# ACBP4, Acyl-CoA-binding domain-containing protein 4 in Arabidopsis thaliana [Q9MA55]

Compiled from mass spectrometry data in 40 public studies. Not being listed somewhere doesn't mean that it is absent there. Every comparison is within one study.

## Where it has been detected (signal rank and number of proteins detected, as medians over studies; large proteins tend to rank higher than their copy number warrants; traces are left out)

- cell suspension culture: #650 of 4800 (1 study)
- leaf epidermis: #660 of 3700 (1 study)
- leaf epidermis (Arabidopsis thaliana with Fusarium graminearum): #820 of 3600 (1 study)
- mature pollen: #970 of 3700 (1 study)
- dry seed: #870 of 2800 (1 study)
- cultured cells: #1300 of 5100 (2 studies, 1100 to 1400)
- root: #1700 of 6600 (5 studies, 1000 to 4400)
- seedling: #1500 of 4700 (15 studies, middle half 1200 to 1600)
- whole plant: #1700 of 4600 (5 studies, 980 to 2600)
- seed: #2400 of 7800 (1 study)
- leaf: #1700 of 3100 (5 studies, 1100 to 1900)
- shoot: #2100 of 4100 (4 studies, 1200 to 4000)
- rosette: #2400 of 4000 (2 studies, 1600 to 3100)

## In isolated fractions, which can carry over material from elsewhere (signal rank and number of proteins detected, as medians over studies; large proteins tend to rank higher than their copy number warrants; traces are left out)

- cell suspension culture, soluble fraction: #1200 of 6000 (1 study)

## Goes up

- 6-day-old Arabidopsis thaliana Col-0 seedlings; lincomycin vs untreated, in Col-0: 1.6-fold (n=3)
- Arabidopsis thaliana Col-0 plants; nitrogen starvation vs control with nitrogen: 1.7-fold (n=4)
- Arabidopsis thaliana plants; nitrogen starvation vs control with nitrogen, in atg5 knockout: 1.6-fold (n=4)
- Arabidopsis thaliana plants; nitrogen starvation vs control with nitrogen, in atg7 knockout: 1.7-fold (n=4)

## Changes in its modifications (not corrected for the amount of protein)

- K551 ubiquitination (K-ε-GG) (Q9MA55): 10-day-old Arabidopsis thaliana seedlings; dexamethasone (10 µM, 6 h, VND7 induction) vs mock, in VND7-VP16-GR line: 1.8-fold lower (n=4)
- S501 phosphorylation (Q9MA55): Arabidopsis thaliana suspension cell cultures; phosphate vs phosphate-starved: 6.3-fold higher (n=4)
- S501 phosphorylation (Q9MA55): Arabidopsis thaliana suspension cell cultures; phosphite vs phosphate-starved: 8-fold higher (n=3)
- S503 phosphorylation (Q9MA55): Arabidopsis thaliana suspension cell cultures; phosphate vs phosphate-starved: 5.4-fold higher (n=4)
- S503 phosphorylation (Q9MA55): Arabidopsis thaliana suspension cell cultures; phosphite vs phosphate-starved: 7-fold higher (n=3)
- S520 phosphorylation (Q9MA55): Arabidopsis thaliana suspension cell cultures; phosphate vs phosphate-starved: 3.1-fold higher (n=4)
- S520 phosphorylation (Q9MA55): Arabidopsis thaliana suspension cell cultures; phosphite vs phosphate-starved: 3-fold higher (n=3)
- T493 phosphorylation (Q9MA55): Arabidopsis thaliana suspension cell cultures; phosphate vs phosphate-starved: 9.7-fold higher (n=4)
- T493 phosphorylation (Q9MA55): Arabidopsis thaliana suspension cell cultures; phosphite vs phosphate-starved: 10-fold higher (n=3)